# CSNK1A1 (Casein kinase 1 alpha 1), Chlorocebus sabaeus

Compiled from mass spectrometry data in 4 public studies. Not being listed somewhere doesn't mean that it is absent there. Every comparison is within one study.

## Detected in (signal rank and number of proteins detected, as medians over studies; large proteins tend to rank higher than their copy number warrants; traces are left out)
* COS-7 cells [rank 1600 of 7900 (1 study)]
* Vero E6 cells [rank 1700 of 5100 (2 studies)]
* Vero E6 cells (Chlorocebus sabaeus with Severe acute respiratory syndrome coronavirus 2) [rank 1900 of 4400 (3 studies, 1700 to 2200)]